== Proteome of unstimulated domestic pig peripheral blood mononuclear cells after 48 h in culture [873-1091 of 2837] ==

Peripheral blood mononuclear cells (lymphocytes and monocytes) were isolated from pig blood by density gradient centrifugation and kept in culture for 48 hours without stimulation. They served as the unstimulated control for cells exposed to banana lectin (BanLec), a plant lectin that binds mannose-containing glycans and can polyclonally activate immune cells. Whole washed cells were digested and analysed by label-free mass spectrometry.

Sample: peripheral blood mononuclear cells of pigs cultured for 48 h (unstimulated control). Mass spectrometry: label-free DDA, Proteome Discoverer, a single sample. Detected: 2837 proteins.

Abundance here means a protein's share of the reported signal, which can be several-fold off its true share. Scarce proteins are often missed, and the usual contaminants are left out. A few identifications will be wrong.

SASH3 HGNC Symbol (SASH3) [ENSSSCP00000013451]: 120 ppm; USP14 HGNC Symbol (USP14) [ENSSSCP00000020556]: 120 ppm; DEF6 Clone-based (Vega) (DEF6) [ENSSSCP00000001669]: 120 ppm; BTF3 HumanOrth (BTF3) [ENSSSCP00000014963]: 120 ppm; SYK HGNC Symbol (SYK) [ENSSSCP00000010237]: 120 ppm; LPXN HGNC Symbol (LPXN) [ENSSSCP00000025599]: 120 ppm; AIP HGNC Symbol (AIP) [ENSSSCP00000013721]: 120 ppm; SRSF4 [ENSSSCP00000003892]: 120 ppm; AIMP1 m-curated (AIMP1) [ENSSSCP00000022764]: 120 ppm; PSMD14 HGNC Symbol (PSMD14) [ENSSSCP00000016841]: 120 ppm; TCERG1 HGNC Symbol (TCERG1) [ENSSSCP00000015339]: 120 ppm; PRMT5 [ENSSSCP00000021361]: 120 ppm; LRRC40 HGNC Symbol (LRRC40) [ENSSSCP00000004102]: 120 ppm; RAB5C HGNC Symbol (RAB5C) [ENSSSCP00000018449]: 120 ppm; DDX23 HGNC Symbol (DDX23) [ENSSSCP00000025706]: 120 ppm; KCNAB2 HGNC Symbol (KCNAB2) [ENSSSCP00000025846]: 120 ppm; TKFC m-curated (TKFC) [ENSSSCP00000013919]: 120 ppm; PPP2R2A [ENSSSCP00000010312]: 120 ppm; HMOX2 HGNC Symbol (HMOX2) [ENSSSCP00000008480]: 120 ppm; TMED7 HGNC Symbol (TMED7) [ENSSSCP00000015124]: 120 ppm; LSM6 HGNC Symbol (LSM6) [ENSSSCP00000009641]: 120 ppm; LONP1 HumanOrth (LONP1) [ENSSSCP00000014373]: 120 ppm; POLR2B HGNC Symbol (POLR2B) [ENSSSCP00000023238]: 120 ppm.
SUPT6H HGNC Symbol (SUPT6H) [ENSSSCP00000018832]: 120 ppm; NIPSNAP3A HGNC Symbol (NIPSNAP3A) [ENSSSCP00000005817]: 120 ppm; PPP6R1 HGNC Symbol (PPP6R1) [ENSSSCP00000003580]: 120 ppm; ACSL1 m-curated (ACSL1) [ENSSSCP00000016726]: 110 ppm; NDUFS3 HGNC Symbol (NDUFS3) [ENSSSCP00000014057]: 110 ppm; NAA38 HumanOrth (NAA38) [ENSSSCP00000017608]: 110 ppm; BPNT1 HGNC Symbol (BPNT1) [ENSSSCP00000011537]: 110 ppm; MAT2B HGNC Symbol (MAT2B) [ENSSSCP00000027603]: 110 ppm; THBS1 [ENSSSCP00000005158]: 110 ppm; STRN HGNC Symbol (STRN) [ENSSSCP00000009065]: 110 ppm; NAGA HumanOrth (NAGA) [ENSSSCP00000000046]: 110 ppm; TRAP1 HGNC Symbol (TRAP1) [ENSSSCP00000008491]: 110 ppm; PYGB HGNC Symbol (PYGB) [ENSSSCP00000013849]: 110 ppm; BAZ1B HGNC Symbol (BAZ1B) [ENSSSCP00000021721]: 110 ppm; EIF5B HGNC Symbol (EIF5B) [ENSSSCP00000008733]: 110 ppm; HDLBP HGNC Symbol (HDLBP) [ENSSSCP00000017353]: 110 ppm; DPP3 HumanOrth (DPP3) [ENSSSCP00000020307]: 110 ppm; PRPF3 HGNC Symbol (PRPF3) [ENSSSCP00000024319]: 110 ppm; NDUFV3 HGNC Symbol (NDUFV3) [ENSSSCP00000026803]: 110 ppm; PTBP3 m-curated (PTBP3) [ENSSSCP00000005863]: 110 ppm; Uncharacterized protein (Uncharacterized) [ENSSSCP00000019455]: 110 ppm; OXCT1 [ENSSSCP00000017870]: 110 ppm; CYTH1 HGNC Symbol (CYTH1) [ENSSSCP00000018190]: 110 ppm.
UBE2O HGNC Symbol (UBE2O) [ENSSSCP00000019572]: 110 ppm; ATL3 HumanOrth (ATL3) [ENSSSCP00000013882]: 110 ppm; WARS [ENSSSCP00000002723]: 110 ppm; CASP3 HGNC Symbol (CASP3) [ENSSSCP00000016724]: 110 ppm; SNRPG HGNC Symbol (SNRPG) [ENSSSCP00000025138]: 110 ppm; HDAC2 HGNC Symbol (HDAC2) [ENSSSCP00000004781]: 110 ppm; ABCE1 HGNC Symbol (ABCE1) [ENSSSCP00000009648]: 110 ppm; HEBP1 [ENSSSCP00000000651]: 110 ppm; GYG1 HGNC Symbol (GYG1) [ENSSSCP00000012468]: 110 ppm; RBM3 HumanOrth (RBM3) [ENSSSCP00000019428]: 110 ppm; HSD17B14 HGNC Symbol (HSD17B14) [ENSSSCP00000003396]: 110 ppm; CSNK2A1 HumanOrth (CSNK2A1) [ENSSSCP00000007671]: 110 ppm; LSM7 HGNC Symbol (LSM7) [ENSSSCP00000014311]: 110 ppm; DOCK2 HGNC Symbol (DOCK2) [ENSSSCP00000018020]: 110 ppm; NSF HumanOrth (NSF) [ENSSSCP00000018349]: 110 ppm; NAP1L4 HGNC Symbol (NAP1L4) [ENSSSCP00000013667]: 110 ppm; CAST [ENSSSCP00000015070]: 110 ppm; RRBP1 HGNC Symbol (RRBP1) [ENSSSCP00000023115]: 110 ppm; SKIV2L2 HGNC Symbol (SKIV2L2) [ENSSSCP00000017920]: 110 ppm; CBX1 HGNC Symbol (CBX1) [ENSSSCP00000018577]: 110 ppm; SMARCA5 HGNC Symbol (SMARCA5) [ENSSSCP00000009652]: 110 ppm; ABRACL HGNC Symbol (ABRACL) [ENSSSCP00000004478]: 110 ppm; STOML2 HGNC Symbol (STOML2) [ENSSSCP00000005695]: 110 ppm.
FARSA HGNC Symbol (FARSA) [ENSSSCP00000014614]: 110 ppm; PFDN2 HGNC Symbol (PFDN2) [ENSSSCP00000006786]: 110 ppm; IMPA1 HGNC Symbol (IMPA1) [ENSSSCP00000027371]: 110 ppm; CPSF6 [ENSSSCP00000000520]: 110 ppm; FIS1 HGNC Symbol (FIS1) [ENSSSCP00000021929]: 110 ppm; DYNC1I2 HGNC Symbol (DYNC1I2) [ENSSSCP00000016901]: 110 ppm; CSE1L HumanOrth (CSE1L) [ENSSSCP00000026071]: 110 ppm; RAD21 Clone-based (Vega) (RAD21) [ENSSSCP00000006424]: 110 ppm; NDUFS2 HGNC Symbol (NDUFS2) [ENSSSCP00000006777]: 110 ppm; SMPDL3A Clone-based (Vega) (SMPDL3A) [ENSSSCP00000004571]: 110 ppm; ATP synthase F(0) complex subunit e, mitochondrial (ATP5ME) [Q9MYT8]: 110 ppm; FARSB HumanOrth (FARSB) [ENSSSCP00000017189]: 110 ppm; GNG2 HGNC Symbol (GNG2) [ENSSSCP00000024099]: 100 ppm; DDX39A HGNC Symbol (DDX39A) [ENSSSCP00000014647]: 100 ppm; PDLIM2 HGNC Symbol (PDLIM2) [ENSSSCP00000010275]: 100 ppm; LETM1 HGNC Symbol (LETM1) [ENSSSCP00000030822]: 100 ppm; BCLAF1 HGNC Symbol (BCLAF1) [ENSSSCP00000004499]: 100 ppm; NIT2 HGNC Symbol (NIT2) [ENSSSCP00000012751]: 100 ppm; PPT1 HumanOrth (PPT1) [ENSSSCP00000003975]: 100 ppm; PPP2R4 HGNC Symbol (PPP2R4) [ENSSSCP00000006076]: 100 ppm; STK4 HGNC Symbol (STK4) [ENSSSCP00000007868]: 100 ppm; MCM3 HGNC Symbol (MCM3) [ENSSSCP00000019950]: 100 ppm; RAD23B HGNC Symbol (RAD23B) [ENSSSCP00000005831]: 100 ppm.
DHRS4 [ENSSSCP00000002200]: 100 ppm; SSR1 HGNC Symbol (SSR1) [ENSSSCP00000001093]: 100 ppm; CH242-402I11.1 Clone-based (Vega) (CH242-402I11.1) [ENSSSCP00000003679]: 100 ppm; CLPP HGNC Symbol (CLPP) [ENSSSCP00000014388]: 100 ppm; ILKAP HumanOrth (ILKAP) [ENSSSCP00000017313]: 100 ppm; ALDH7A1 HGNC Symbol (ALDH7A1) [ENSSSCP00000015155]: 100 ppm; MYH14 HGNC Symbol (MYH14) [ENSSSCP00000023848]: 100 ppm; PRKACA HGNC Symbol (PRKACA) [ENSSSCP00000014641]: 100 ppm; BANF1 HumanOrth (BANF1) [ENSSSCP00000013781]: 100 ppm; AKR7L HGNC Symbol (AKR7L) [ENSSSCP00000003790]: 100 ppm; TUBG1 HumanOrth (TUBG1) [ENSSSCP00000018429]: 100 ppm; GRHPR HGNC Symbol (GRHPR) [ENSSSCP00000005741]: 100 ppm; RSL1D1 HGNC Symbol (RSL1D1) [ENSSSCP00000023066]: 99 ppm; AP2A1 HGNC Symbol (AP2A1) [ENSSSCP00000003471]: 99 ppm; DDI2 HGNC Symbol (DDI2) [ENSSSCP00000003760]: 99 ppm; Azurocidin (AZU1) [P80015]: 99 ppm; EIF3J HGNC Symbol (EIF3J) [ENSSSCP00000005055]: 99 ppm; GNAI3 [ENSSSCP00000007279]: 98 ppm; CD5 HGNC Symbol (CD5) [ENSSSCP00000013949]: 98 ppm; RPS27A HGNC Symbol (RPS27A) [ENSSSCP00000028049]: 98 ppm; SUCLA2 HGNC Symbol (SUCLA2) [ENSSSCP00000010036]: 98 ppm; PPP6C HGNC Symbol (PPP6C) [ENSSSCP00000005999]: 98 ppm; SNX12 HGNC Symbol (SNX12) [ENSSSCP00000013195]: 98 ppm.
RPS21 [ENSSSCP00000002737]: 98 ppm; PSMC1 HGNC Symbol (PSMC1) [ENSSSCP00000002634]: 98 ppm; RPS15 [ENSSSCP00000023972]: 97 ppm; CPSF7 HGNC Symbol (CPSF7) [ENSSSCP00000013915]: 97 ppm; BCL2L13 HGNC Symbol (BCL2L13) [ENSSSCP00000021882]: 97 ppm; D-3-phosphoglycerate dehydrogenase (PHGDH) [A5GFY8]: 97 ppm; HBM HGNC Symbol (HBM) [ENSSSCP00000008516]: 97 ppm; PSMA7 HGNC Symbol (PSMA7) [ENSSSCP00000028149]: 97 ppm; XPNPEP1 HGNC Symbol (XPNPEP1) [ENSSSCP00000011314]: 97 ppm; PTK2B HGNC Symbol (PTK2B) [ENSSSCP00000010320]: 96 ppm; SH3BP1 HumanOrth (SH3BP1) [ENSSSCP00000020316]: 96 ppm; AP1G1 [ENSSSCP00000002957]: 96 ppm; GNAS [ENSSSCP00000030243]: 96 ppm; UGDH [ENSSSCP00000023928]: 96 ppm; STK3 HGNC Symbol (STK3) [ENSSSCP00000006486]: 96 ppm; RNASEH2A HGNC Symbol (RNASEH2A) [ENSSSCP00000014606]: 95 ppm; UBA2 HGNC Symbol (UBA2) [ENSSSCP00000003097]: 95 ppm; OPA1 HGNC Symbol (OPA1) [ENSSSCP00000012593]: 95 ppm; AGO2 HGNC Symbol (AGO2) [ENSSSCP00000006345]: 95 ppm; ARHGAP1 HGNC Symbol (ARHGAP1) [ENSSSCP00000014088]: 95 ppm; PPP1CC HGNC Symbol (PPP1CC) [ENSSSCP00000010492]: 95 ppm; NUDT21 HumanOrth (NUDT21) [ENSSSCP00000024667]: 95 ppm; PPP1CB [ENSSSCP00000009105]: 95 ppm.
SSR4 HGNC Symbol (SSR4) [ENSSSCP00000028263]: 95 ppm; PRPS2 HGNC Symbol (PRPS2) [ENSSSCP00000012897]: 94 ppm; NUCKS1 HGNC Symbol (NUCKS1) [ENSSSCP00000020718]: 94 ppm; SMARCC1 HumanOrth (SMARCC1) [ENSSSCP00000012093]: 94 ppm; PSMD12 HGNC Symbol (PSMD12) [ENSSSCP00000018301]: 94 ppm; ASNA1 HGNC Symbol (ASNA1) [ENSSSCP00000014598]: 94 ppm; DGKZ HGNC Symbol (DGKZ) [ENSSSCP00000014091]: 94 ppm; RASAL3 HGNC Symbol (RASAL3) [ENSSSCP00000014712]: 94 ppm; GLA HGNC Symbol (GLA) [ENSSSCP00000026319]: 94 ppm; SRP72 HGNC Symbol (SRP72) [ENSSSCP00000009492]: 94 ppm; CPOX HGNC Symbol (CPOX) [ENSSSCP00000012762]: 94 ppm; NUP155 HGNC Symbol (NUP155) [ENSSSCP00000017847]: 93 ppm; EIF4G1 HGNC Symbol (EIF4G1) [ENSSSCP00000025295]: 93 ppm; GMPR2 HGNC Symbol (GMPR2) [ENSSSCP00000025669]: 93 ppm; TUBB2B HGNC Symbol (TUBB2B) [ENSSSCP00000001076]: 93 ppm; LSS HumanOrth (LSS) [ENSSSCP00000019927]: 93 ppm; TMEM109 HGNC Symbol (TMEM109) [ENSSSCP00000013944]: 93 ppm; RPL36A [ENSSSCP00000005384]: 92 ppm; LYPLA1 HumanOrth (LYPLA1) [ENSSSCP00000006673]: 92 ppm; IFI44 HGNC Symbol (IFI44) [ENSSSCP00000004071]: 92 ppm; PDK1 HGNC Symbol (PDK1) [ENSSSCP00000016910]: 91 ppm; TSNAX HumanOrth (TSNAX) [ENSSSCP00000010849]: 91 ppm; GRAP2 HGNC Symbol (GRAP2) [ENSSSCP00000000085]: 91 ppm.
SLC25A11 m-curated (SLC25A11) [ENSSSCP00000018969]: 91 ppm; LAMP2 HGNC Symbol (LAMP2) [ENSSSCP00000013402]: 91 ppm; H1F0 HumanOrth (H1F0) [ENSSSCP00000025817]: 91 ppm; POLR2E HGNC Symbol (POLR2E) [ENSSSCP00000027080]: 91 ppm; IFITM1 [ENSSSCP00000030999]: 91 ppm; PSMD6 HumanOrth (PSMD6) [ENSSSCP00000012248]: 90 ppm; HINT1 HGNC Symbol (HINT1) [ENSSSCP00000015173]: 90 ppm; ZNF22 HGNC Symbol (ZNF22) [ENSSSCP00000026535]: 90 ppm; KYAT3 m-curated (KYAT3) [ENSSSCP00000007383]: 90 ppm; SWAP70 HGNC Symbol (SWAP70) [ENSSSCP00000014255]: 90 ppm; DNAJB1 HumanOrth (DNAJB1) [ENSSSCP00000014656]: 90 ppm; SRSF10 HumanOrth (SRSF10) [ENSSSCP00000019622]: 90 ppm; RAB27A [ENSSSCP00000004969]: 90 ppm; SNRPF HGNC Symbol (SNRPF) [ENSSSCP00000000958]: 90 ppm; ATIC m-curated (ATIC) [ENSSSCP00000017131]: 89 ppm; NUP133 HGNC Symbol (NUP133) [ENSSSCP00000010866]: 89 ppm; MSH2 HumanOrth (MSH2) [ENSSSCP00000008995]: 89 ppm; LANCL1 HumanOrth (LANCL1) [ENSSSCP00000017118]: 89 ppm; ZNF207 HGNC Symbol (ZNF207) [ENSSSCP00000018787]: 89 ppm; CSRP1 HGNC Symbol (CSRP1) [ENSSSCP00000024864]: 89 ppm; CD97 HGNC Symbol (CD97) [ENSSSCP00000014645]: 89 ppm; GIT2 HumanOrth (GIT2) [ENSSSCP00000010591]: 89 ppm; LAP3 HGNC Symbol (LAP3) [ENSSSCP00000027517]: 89 ppm.
PPIL3 HGNC Symbol (PPIL3) [ENSSSCP00000017053]: 89 ppm; CDC5L HGNC Symbol (CDC5L) [ENSSSCP00000001861]: 88 ppm; PARVG HGNC Symbol (PARVG) [ENSSSCP00000000026]: 88 ppm; MAP2K2 HGNC Symbol (MAP2K2) [ENSSSCP00000019233]: 88 ppm; PFKP HGNC Symbol (PFKP) [ENSSSCP00000024482]: 88 ppm; TCEB1 HGNC Symbol (TCEB1) [ENSSSCP00000006587]: 87 ppm; ABCF1 [ENSSSCP00000028530]: 87 ppm; PRPSAP2 HumanOrth (PRPSAP2) [ENSSSCP00000019124]: 87 ppm; SNX3 HGNC Symbol (SNX3) [ENSSSCP00000004733]: 87 ppm; SRP68 HGNC Symbol (SRP68) [ENSSSCP00000018214]: 86 ppm; MX1 [ENSSSCP00000029166]: 86 ppm; METAP2 [ENSSSCP00000027134]: 86 ppm; RPA3 HGNC Symbol (RPA3) [ENSSSCP00000022985]: 86 ppm; CAPRIN1 HGNC Symbol (CAPRIN1) [ENSSSCP00000014138]: 86 ppm; CRKL HGNC Symbol (CRKL) [ENSSSCP00000010768]: 86 ppm; TPRKB UniProtKB Gene Name (TPRKB) [ENSSSCP00000008857]: 85 ppm; DCTN2 HumanOrth (DCTN2) [ENSSSCP00000025629]: 85 ppm; EIF3G HGNC Symbol (EIF3G) [ENSSSCP00000014524]: 85 ppm; UBE2V1 HGNC Symbol (UBE2V1) [ENSSSCP00000022959]: 85 ppm; WDR77 HGNC Symbol (WDR77) [ENSSSCP00000007243]: 85 ppm; CARHSP1 HGNC Symbol (CARHSP1) [ENSSSCP00000021876]: 85 ppm; PDS5A HGNC Symbol (PDS5A) [ENSSSCP00000027694]: 84 ppm; OSBPL8 HGNC Symbol (OSBPL8) [ENSSSCP00000024741]: 84 ppm.
PODN HGNC Symbol (PODN) [ENSSSCP00000022404]: 84 ppm; RAP1GDS1 HGNC Symbol (RAP1GDS1) [ENSSSCP00000026369]: 84 ppm; PNN HGNC Symbol (PNN) [ENSSSCP00000024321]: 84 ppm; COX7A2 [ENSSSCP00000004833]: 84 ppm; NMES1 m-curated (NMES1) [ENSSSCP00000005030]: 84 ppm; SP100 HGNC Symbol (SP100) [ENSSSCP00000017227]: 84 ppm; XRN2 HGNC Symbol (XRN2) [ENSSSCP00000007572]: 84 ppm; NUP107 HumanOrth (NUP107) [ENSSSCP00000000516]: 83 ppm; MCM2 HGNC Symbol (MCM2) [ENSSSCP00000012387]: 83 ppm; CPT2 HGNC Symbol (CPT2) [ENSSSCP00000004167]: 83 ppm; PMM2 HGNC Symbol (PMM2) [ENSSSCP00000021910]: 83 ppm; CD48 HGNC Symbol (CD48) [ENSSSCP00000006800]: 83 ppm.